**Polar metabolites of Plasmodium falciparum 3D7 trophozoite-infected human red blood cells**

Human red blood cells infected with trophozoite-stage Plasmodium falciparum 3D7 were magnetically enriched and incubated for 2.5 hours either without drug or with one of a panel of antimalarial compounds at ten times their half-maximal inhibitory concentration (IC50). Cells were washed and extracted in 90% methanol for polar metabolite profiling by LC-MS in negative ion mode. This profile pools all conditions, so it describes the general metabolite content of infected red cells rather than any single drug response. Because the parasite lives inside the host red cell, each metabolite may come from the host, the parasite or both.

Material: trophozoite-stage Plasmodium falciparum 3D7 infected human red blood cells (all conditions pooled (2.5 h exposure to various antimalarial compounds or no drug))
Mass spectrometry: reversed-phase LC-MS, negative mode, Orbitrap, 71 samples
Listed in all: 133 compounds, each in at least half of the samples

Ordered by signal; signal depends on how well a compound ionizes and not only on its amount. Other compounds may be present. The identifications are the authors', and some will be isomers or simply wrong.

Glutamic acid: found in 59 of 71; Lactic acid: found in 70 of 71; Malic acid; dGTP or ATP: found in 59 of 71; N-Carbamoylaspartic acid; Glutathione; Glycerol 3-phosphate; Succinic acid or Methylmalonic acid.
Aspartic acid; Glutamine; Glutathione disulfide; Cytidine: found in 67 of 71; 2,3-Bisphosphoglyceric acid: found in 48 of 71; Phenylalanine; Pro-Asp: found in 70 of 71; 3-Phosphoglyceric acid: found in 70 of 71.
Pyroglutamic acid: found in 59 of 71; 4-Phosphopantothenic acid: found in 67 of 71; dGDP or ADP: found in 59 of 71; UTP: found in 67 of 71; Leucine: found in 45 of 71; 2-Oxoglutaric acid; UDP-glucose: found in 64 of 71; Pyruvic acid: found in 70 of 71.
Tyrosine; Fructose 1,6-bisphosphate: found in 65 of 71; Gluconic acid; NADP+; Valine: found in 59 of 71; Fructose 6-phosphate: found in 59 of 71; UDP-N-acetylglucosamine: found in 61 of 71; CDP-ethanolamine: found in 61 of 71.
UMP; Ribose 5-phosphate: found in 59 of 71; myo-Inositol: found in 65 of 71; NAD+: found in 66 of 71; Hexose: found in 67 of 71; IMP; Hypoxanthine: found in 56 of 71; Maleic acid: found in 57 of 71.
Methionine; dGMP or AMP; 6-Phosphogluconic acid: found in 67 of 71; Citric acid or Isocitric acid; CTP: found in 67 of 71; Phosphoserine: found in 67 of 71; Phosphoenolpyruvic acid: found in 70 of 71; Isoleucine: found in 36 of 71.
UDP; GTP: found in 63 of 71; GMP; Proline; GABA; Fumaric acid; Asparagine; Pipecolic acid: found in 67 of 71.
Sedoheptulose 1-phosphate or Sedoheptulose 7-phosphate: found in 69 of 71; Threonine or Homoserine: found in 67 of 71; Citramalic acid; Glyceraldehyde 3-phosphate or Dihydroxyacetone phosphate: found in 61 of 71; Pro-Glu; N-Acetylglutamic acid; Inosine: found in 63 of 71; dTTP: found in 62 of 71.
Dihydroorotic acid; Tryptophan; Serine: found in 67 of 71; Ribose phosphate: found in 57 of 71; GDP; Pyridoxine: found in 66 of 71; CMP: found in 65 of 71; Orotic acid: found in 60 of 71.
Histidine; Nicotinic acid; Lysine: found in 61 of 71; Thiamine: found in 68 of 71; dCTP: found in 68 of 71; Sedoheptulose bisphosphate: found in 68 of 71; Arginine: found in 62 of 71; Hydroxyproline or Aminolevulinic acid: found in 52 of 71.
CDP; Folic acid: found in 61 of 71; Pro-Glu-Glu: found in 66 of 71; NADPH: found in 68 of 71; N-Acetylalanine; Alanine or Sarcosine: found in 60 of 71; dATP: found in 50 of 71; UDP-glucuronic acid: found in 58 of 71.
Ribulose 5-phosphate: found in 49 of 71; Octulose bisphosphate: found in 67 of 71; Octulose phosphate: found in 67 of 71; Pantothenic acid; Guanine: found in 66 of 71; dTDP: found in 62 of 71; N-Acetylglucosamine 1-phosphate or N-Acetylglucosamine 6-phosphate: found in 54 of 71; Aconitic acid: found in 62 of 71.
Acetyl-CoA: found in 62 of 71; N-Acetylornithine: found in 70 of 71; Guanosine: found in 50 of 71; Pro-Val-Asn-Phe: found in 57 of 71; Citraconic acid: found in 42 of 71; Leu-Asp: found in 64 of 71; 4-Pyridoxic acid: found in 51 of 71; ADP-glucose: found in 59 of 71.
Acetyllysine: found in 70 of 71; N-Acetylaspartic acid: found in 60 of 71; FAD: found in 60 of 71; S-Adenosylhomocysteine: found in 62 of 71; dCDP: found in 63 of 71; Xanthosine: found in 60 of 71; NADH: found in 60 of 71; XMP: found in 62 of 71.
2-Dehydrogluconic acid: found in 55 of 71; dTMP: found in 68 of 71; dCMP: found in 44 of 71; Argininosuccinic acid: found in 50 of 71; His-Val-Asp-Asp: found in 43 of 71; Pro-Glu-Glu-Lys: found in 62 of 71; CoA: found in 45 of 71; N-Acetylglutamine: found in 49 of 71.
Orotidine 5'-phosphate: found in 59 of 71; Glyceric acid: found in 36 of 71; Ornithine: found in 38 of 71; dAMP: found in 51 of 71; NMN: found in 38 of 71; 5'-Methylthioadenosine: found in 62 of 71; Biotin: found in 47 of 71; cAMP: found in 45 of 71.
FMN: found in 54 of 71; Glucaric acid: found in 56 of 71; Riboflavin: found in 56 of 71; Taurine: found in 38 of 71; Xanthine: found in 46 of 71.

Glutamate, lactate and glutathione rank near the top, consistent with the heavy glycolytic flux and antioxidant load of infected red cells. 2,3-Bisphosphoglyceric acid is a characteristic red cell metabolite, whereas N-carbamoylaspartic acid and dihydroorotic acid are intermediates of the de novo pyrimidine pathway the parasite depends on. Isotope-labelled aspartate was added as an internal standard during extraction; it is normally distinguished by mass, but any incomplete separation from the endogenous signal could affect the aspartate value.